## AFAP1 (Actin filament-associated protein 1) in Homo sapiens [Q8N556] (entries 1 to 230 of 460)

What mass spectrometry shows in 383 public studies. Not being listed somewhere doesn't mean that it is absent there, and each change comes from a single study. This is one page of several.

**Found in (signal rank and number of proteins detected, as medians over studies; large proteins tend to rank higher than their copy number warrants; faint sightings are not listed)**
aortic smooth muscle cells  rank 550 of 5300 (1 study)
K029A cells  rank 970 of 6300 (1 study)
TIG-3 cells  rank 1000 of 6700 (1 study)
fibroblasts (Homo sapiens with Human betaherpesvirus 5)  rank 1100 of 6900 (1 study)
NIH:OVCAR-3 cells  rank 1000 of 4900 (1 study)
osteoblasts  rank 1300 of 7100 (1 study)
AC16 cells (Homo sapiens with Severe acute respiratory syndrome coronavirus 2)  rank 1100 of 4400 (1 study)
cancer-associated fibroblasts  rank 1300 of 6700 (2 studies, 300 to 2300)
iPSC-derived neurons  rank 1400 of 6900 (5 studies, 850 to 2100)
induced neurons  rank 1400 of 6700 (4 studies, 740 to 2000)
GP2d cells  rank 1400 of 6200 (1 study)
ES-2 cells  rank 1200 of 4800 (1 study)
RPE1 cells  rank 1200 of 4600 (3 studies, 1100 to 2600)
LX-2 cells  rank 1600 of 7300 (2 studies, 1500 to 1600)
mesangial cells  rank 1500 of 6800 (1 study)
MRC-5 cells (Homo sapiens with Simian adenovirus Y25 with Severe acute respiratory syndrome coronavirus 2)  rank 1400 of 5900 (1 study)
LM2 cells  rank 1600 of 7400 (1 study)
astrocytes (Homo sapiens with Human immunodeficiency virus 1 with Severe acute respiratory syndrome coronavirus 2)  rank 1400 of 5600 (1 study)
astrocytes (Homo sapiens with Severe acute respiratory syndrome coronavirus 2)  rank 1400 of 5600 (1 study)
A549-ACE2 cells (Homo sapiens with Severe acute respiratory syndrome-related coronavirus)  rank 1300 of 4800 (1 study)
fibroblasts (Homo sapiens with Murine respirovirus)  rank 1700 of 7300 (1 study)
iPSC-derived dopaminergic neurons  rank 1800 of 8800 (1 study)
OVCAR-3 cells  rank 1800 of 8700 (2 studies, 960 to 2700)
foreskin fibroblasts  rank 1700 of 7200 (1 study)
iPSC-derived endothelial cells  rank 1700 of 6700 (1 study)
HFFF2 cells  rank 1700 of 6700 (1 study)
DKFZ-BT66 cells  rank 1600 of 5700 (1 study)
fibroblasts  rank 1800 of 6800 (5 studies, 650 to 2500)
cancer cell lines  rank 1800 of 6600 (1 study)
iPSC-derived neural cells  rank 2000 of 8300 (1 study)
mesenchymal stem cells  rank 1500 of 4800 (4 studies, 1400 to 1800)
HFFF-TERT fibroblasts (Homo sapiens with Vaccinia virus)  rank 1900 of 6900 (2 studies, 1500 to 2300)
iPSC-derived neuronal cells  rank 2000 of 7600 (1 study)
coronary artery smooth muscle cells  rank 1400 of 3600 (2 studies, 1300 to 1500)
A549-ACE2 cells (Homo sapiens with Severe acute respiratory syndrome coronavirus 2)  rank 1700 of 5500 (2 studies, 1400 to 2100)
HFF-1 cells (Homo sapiens with Human betaherpesvirus 5)  rank 1700 of 5100 (1 study)
A549 cells (Homo sapiens with Human adenovirus C serotype 5)  rank 1800 of 5600 (1 study)
blood platelets  rank 1400 of 3200 (3 studies, 1300 to 2100)
hepatic stellate cells  rank 1900 of 6400 (1 study)
osteosarcoma cells  rank 2100 of 7100 (1 study)
low-grade serous ovarian carcinoma cell lines  rank 1800 of 5500 (1 study)
SK-N-SH cells (Homo sapiens with Severe acute respiratory syndrome coronavirus 2)  rank 1700 of 4600 (1 study)
HFE145 cells  rank 1200 of 2400 (1 study)
hTERT RPE-1 cells  rank 2100 of 7100 (3 studies, 810 to 2500)
H226 cells  rank 1400 of 3100 (1 study)
HFFF-TERT fibroblasts  rank 2100 of 6900 (2 studies, 1600 to 2500)
SW1990 cells  rank 2100 of 7000 (1 study)
A549-ACE2 cells  rank 1800 of 5300 (2 studies, 1200 to 2400)
WI-38 cells  rank 1300 of 2500 (1 study)
BJ-5ta cells  rank 2000 of 6400 (1 study)
iPSC-derived astrocytes (Homo sapiens with JC polyomavirus)  rank 2200 of 7600 (1 study)
GAMG cells  rank 2100 of 7000 (2 studies, 1800 to 2500)
cultured breast cell line  rank 2200 of 6900 (1 study)
Hs 578T cells  rank 2000 of 5600 (2 studies, 1400 to 2500)
LPS141 cells  rank 2200 of 6600 (1 study)
IMR-90 cells  rank 2300 of 7500 (1 study)
1BR3-hTERT cells  rank 2300 of 7400 (1 study)
myoblasts (Homo sapiens with Zika virus)  rank 1500 of 3300 (1 study)
myoblasts  rank 1600 of 3400 (1 study)
platelets  rank 1600 of 3800 (2 studies, 1300 to 2000)
HFFF2 cells (Homo sapiens with Human betaherpesvirus 5)  rank 2200 of 6800 (1 study)
cardiac fibroblasts  rank 1500 of 3200 (2 studies, 1400 to 1700)
valve interstitial cells  rank 2400 of 7600 (1 study)
MRC-5 cells  rank 1900 of 4700 (2 studies, 1800 to 2000)
bone marrow mesenchymal stem cells  rank 2300 of 7100 (1 study)
astrocytes  rank 1900 of 4800 (2 studies, 1500 to 2300)
bone marrow mesenchymal stromal cells  rank 1900 of 4800 (2 studies, 1900 to 2000)
skin fibroblasts  rank 2000 of 4900 (4 studies, 1400 to 3200)
NB1 cells  rank 2600 of 8300 (2 studies, 1900 to 3300)
MDA-MB-231 cells  rank 2200 of 5900 (19 studies, middle half 1900 to 3100)
HFFF-TERT fibroblasts (Homo sapiens with Human betaherpesvirus 5)  rank 2400 of 7000 (2 studies, 2200 to 2700)
DKFZ-BT40 cells  rank 2200 of 5600 (1 study)
hippocampal graft (Homo sapiens with Mus musculus)  rank 2600 of 7600 (1 study)
kidney tubular epithelial cells  rank 2900 of 9200 (1 study)
triple-negative breast cancer cells  rank 1400 of 2300 (1 study)
SaOS-2 cells  rank 2200 of 5400 (2 studies, 1900 to 2500)
meibomian gland carcinoma cells  rank 1900 of 3800 (1 study)
HFF-1 cells (Homo sapiens with Monkeypox virus)  rank 1700 of 3000 (1 study)
BT-20 cells  rank 2800 of 8100 (1 study)
HUVEC  rank 2500 of 6500 (5 studies, 1800 to 3500)
1321N1 cells  rank 3200 of 11000 (1 study)
PEO1 cells  rank 2400 of 6300 (1 study)
ARPE-19 cells  rank 2500 of 6600 (2 studies, 1700 to 3300)
bone marrow stromal stem cells  rank 1900 of 3700 (1 study)
pleura  rank 2300 of 5500 (1 study)
coronary artery endothelial cells  rank 2200 of 4800 (2 studies, 1300 to 3000)
pluripotent stem cell-derived neurons  rank 2000 of 4100 (1 study)
A549-hACE2 cells (Homo sapiens with Severe acute respiratory syndrome coronavirus 2)  rank 2600 of 6700 (1 study)
NCI-H2030 cells  rank 2500 of 6200 (1 study)
cardiac organoids  rank 1900 of 3700 (1 study)
AC16 cells  rank 2600 of 6500 (2 studies, 2100 to 3000)
HFF-1 cells  rank 2200 of 4700 (4 studies, 1700 to 3100)
fibroblasts (Homo sapiens with human cytomegalovirus)  rank 2600 of 6600 (1 study)
DU145 cells  rank 2500 of 6000 (1 study)
C-28/I2 cells  rank 2000 of 3800 (1 study)
liver sinusoidal endothelial cells  rank 2700 of 6800 (1 study)
A549 cells (Homo sapiens with Influenza B virus)  rank 2400 of 5300 (1 study)
olfactory neuroepithelial cells  rank 1800 of 2900 (1 study)
EGI-1 cells  rank 2600 of 5800 (1 study)
MD55A3 cells  rank 3000 of 7700 (1 study)
DAOY cells  rank 2600 of 5900 (2 studies, 2400 to 2800)
OVCAR-8 cells  rank 2800 of 6600 (1 study)
IMR-32 cells  rank 1900 of 3200 (1 study)
cortical organoids  rank 2500 of 5500 (2 studies, 1700 to 3300)
cholangiocytes  rank 3000 of 7500 (1 study)
bone marrow mesenchymal progenitor cells  rank 2000 of 3500 (1 study)
aortic endothelial cells  rank 3200 of 8600 (1 study)
Panc 10.05 cells  rank 2600 of 5500 (1 study)
KGN cells  rank 2300 of 4600 (2 studies, 2100 to 2600)
cardiac endothelial cells  rank 3200 of 8400 (1 study)
medulloblastoma tumor  rank 3200 of 8300 (1 study)
brain endothelial cells  rank 3200 of 8500 (1 study)
metastatic pancreatic ductal adenocarcinoma tumor  rank 2900 of 7000 (1 study)
liver endothelial cells  rank 3200 of 8400 (1 study)
blood outgrowth endothelial cells  rank 3200 of 8300 (1 study)
A549-hACE2 cells  rank 2900 of 6700 (1 study)
T24 cells  rank 3100 of 7700 (2 studies, 3000 to 3300)
iPSC-derived retinal pigment epithelium  rank 3100 of 7600 (1 study)
dental pulp stem cells  rank 2400 of 4400 (1 study)
brain microvascular endothelial cells  rank 2600 of 5100 (4 studies, 2400 to 3200)
dermal fibroblasts  rank 2800 of 6200 (4 studies, 2500 to 4300)
U251 cells  rank 3000 of 6600 (2 studies, 2300 to 3600)
A375 cells  rank 2900 of 6100 (11 studies, middle half 2700 to 3500)
umbilical vein endothelial cells  rank 2900 of 5900 (3 studies, 1800 to 3000)
kidney endothelial cells  rank 3400 of 8500 (1 study)
MDA-MB-231-LM2 cells  rank 2800 of 5600 (1 study)
THP-1 macrophages  rank 3000 of 6300 (2 studies, 1300 to 4700)
MFM223 and MDA-MB-231 cells  rank 3100 of 6900 (1 study)
HFFF-TERT fibroblasts (Homo sapiens with human cytomegalovirus)  rank 2900 of 5800 (1 study)
glioblastoma cells  rank 3500 of 8700 (2 studies, 2200 to 4800)
tumor  rank 3000 of 6200 (1 study)
SNU-C5 cells (Homo sapiens with Escherichia coli)  rank 3600 of 9100 (1 study)
brain organoids (Homo sapiens with Oropouche virus)  rank 2800 of 5200 (1 study)
Panc-1 cells  rank 3200 of 6800 (4 studies, 2000 to 3500)
iPSC-derived macrophages  rank 3700 of 9100 (1 study)
trophectoderm-like cells  rank 3600 of 8600 (1 study)
N/TERT-1 keratinocytes  rank 3200 of 6900 (1 study)
iPSC-derived cortical neurons  rank 2800 of 5500 (2 studies, 2600 to 3000)
endothelial colony forming cells  rank 3500 of 8300 (1 study)
lung endothelial cells  rank 3500 of 8500 (1 study)
synovial fibroblasts  rank 2500 of 4100 (2 studies, 1500 to 3500)
PNT1A cells  rank 2800 of 5300 (1 study)
OECM-1 cells  rank 3200 of 6700 (1 study)
SH-SY5Y cells  rank 3400 of 7500 (10 studies, middle half 2600 to 4200)
bronchial epithelial cells (Homo sapiens with Severe acute respiratory syndrome coronavirus 2)  rank 2900 of 5400 (1 study)
embryoid bodies  rank 3400 of 7200 (1 study)
OVSAHO cells  rank 2800 of 5000 (1 study)
skin tumor  rank 3200 of 6500 (1 study)
SNU-423 cells  rank 3200 of 6600 (1 study)
SNU-C5 cells  rank 3600 of 8000 (1 study)
HT-1080 cells  rank 3700 of 8500 (2 studies, 2900 to 4500)
A549 cells  rank 3400 of 7300 (16 studies, middle half 3000 to 4100)
SU.86.86 cells  rank 3600 of 7900 (1 study)
A549 cells (Homo sapiens with Influenza A virus)  rank 3000 of 5600 (3 studies, 2300 to 3200)
lung microvascular endothelial cells  rank 2800 of 4600 (1 study)
colon  rank 3100 of 5600 (2 studies, 3000 to 3200)
dermal lymphatic endothelial cells  rank 2800 of 4600 (1 study)
H4 cells  rank 3000 of 5100 (1 study)
keratinocytes  rank 2500 of 3800 (1 study)
BLM cells  rank 3700 of 7700 (1 study)
A431 cells  rank 3700 of 8000 (2 studies, 2900 to 4600)
HLE-B3 cells  rank 2800 of 4600 (1 study)
SK-N-BE(2) cells  rank 3400 of 6600 (2 studies, 3300 to 3500)
cervical squamous cell carcinoma cells  rank 3300 of 6300 (1 study)
SUM159PT cells  rank 3300 of 6000 (4 studies, 2900 to 4000)
myotubes  rank 2900 of 4800 (1 study)
iPSC-derived astrocytes  rank 3500 of 6800 (4 studies, 2500 to 3900)
cerebral organoids  rank 3700 of 7700 (2 studies, 2900 to 4500)
COR-L24 cells  rank 3900 of 8500 (1 study)
Ewing sarcoma cells  rank 3600 of 7300 (1 study)
medulloblastoma  rank 3800 of 7700 (2 studies, 3100 to 4400)
H1299 cells  rank 3700 of 7500 (2 studies, 2900 to 4500)
bronchial epithelial cells (Homo sapiens with Severe acute respiratory syndrome-related coronavirus)  rank 3200 of 5400 (1 study)
iPSC-derived midbrain dopaminergic neurons  rank 3600 of 6800 (2 studies, 2900 to 4300)
PC-3 cells  rank 3700 of 7200 (6 studies, 2700 to 4800)
MIA PaCa-2 cells  rank 3600 of 6900 (4 studies, 2600 to 4800)
giant cell tumor of bone cells  rank 3700 of 7000 (1 study)
KURAMOCHI cells  rank 3200 of 5100 (1 study)
HPAC cells  rank 3500 of 6100 (1 study)
bladder cancer cell lines  rank 3100 of 4900 (1 study)
BE(2)-C cells  rank 3900 of 7400 (1 study)
liver metastasis  rank 3800 of 7000 (1 study)
SK-OV-3 cells  rank 3200 of 4900 (1 study)
neurons  rank 3500 of 5800 (1 study)
bronchial epithelial cells  rank 3400 of 5500 (1 study)
SK-N-BE(2)-C cells  rank 3200 of 4700 (1 study)
IGROV1 cells  rank 3300 of 5200 (1 study)
BT-549 cells  rank 3200 of 4800 (3 studies, 2400 to 4100)
SK-N-BE(2) cells (Homo sapiens with Human alphaherpesvirus 3)  rank 3500 of 5600 (1 study)
dermal microvascular endothelial cells  rank 3900 of 6700 (2 studies, 3700 to 4000)
A549 cells (Homo sapiens with Simian adenovirus Y25 with Severe acute respiratory syndrome coronavirus 2)  rank 3800 of 6400 (1 study)
lentoid bodies  rank 4400 of 8700 (1 study)
double-positive cells  rank 3600 of 5800 (1 study)
colorectal tumor  rank 4300 of 8000 (2 studies, 4100 to 4600)
A375R cells  rank 3600 of 5600 (1 study)
glioma stem cells  rank 4500 of 8500 (2 studies, 2300 to 6600)
U2OS cells  rank 4400 of 8300 (2 studies, 3200 to 5600)
ovarian clear cell carcinoma cells  rank 3800 of 6100 (1 study)
placenta barrier model  rank 4100 of 7000 (1 study)
WM239A cells  rank 4100 of 7200 (1 study)
iPSC-derived cardiomyocytes  rank 4600 of 8800 (2 studies, 3300 to 5900)
CaOV3 cells  rank 3500 of 5000 (1 study)
MDA-MB-468 cells  rank 4500 of 8200 (2 studies, 3800 to 5100)
midbrain organoids  rank 3900 of 6300 (1 study)
MCF7 and T47D cells  rank 4300 of 7400 (1 study)
luminal progenitor cells  rank 3800 of 5800 (1 study)
MCF-7 cells  rank 4300 of 7200 (6 studies, 2100 to 6100)
induced pluripotent stem cells  rank 4500 of 7800 (6 studies, 1600 to 5500)
MEL202 R625G-DEG cells  rank 4600 of 7900 (1 study)
NCI-H1568 cells  rank 4400 of 7200 (1 study)
Calu-3 cells (Homo sapiens with Severe acute respiratory syndrome coronavirus 2)  rank 4500 of 7400 (2 studies, 4100 to 4900)
SK-MEL-147 cells  rank 4700 of 8000 (1 study)
HEK293T cells  rank 4800 of 8100 (6 studies, 4200 to 6200)
D283 Med cells  rank 5200 of 9600 (1 study)
thoracic aorta  rank 4400 of 6800 (1 study)
NCI-H1975 cells  rank 4800 of 7900 (1 study)
Calu-3 cells  rank 4600 of 7400 (1 study)
Hep3B2.1-7 cells  rank 4400 of 6600 (1 study)
PSN1 cells  rank 5100 of 8900 (1 study)
iPSC-derived cardiac cells  rank 4500 of 6800 (1 study)
embryonic stem cells  rank 5300 of 9300 (2 studies, 5100 to 5400)
prefrontal cortex  rank 5100 of 8500 (1 study)
THP-1 macrophages (Homo sapiens with Vaccinia virus)  rank 4700 of 7200 (1 study)
HCT116 cells  rank 5000 of 8300 (7 studies, 3000 to 5600)
HMC3 cells  rank 5000 of 8200 (1 study)
HEK293 cells  rank 5200 of 8900 (5 studies, 2800 to 7600)
Huh7 cells  rank 5500 of 9800 (3 studies, 3800 to 6000)
LS180 cells  rank 5800 of 11000 (1 study)
hESC-derived organoids  rank 4700 of 7200 (1 study)
breast  rank 4800 of 7300 (1 study)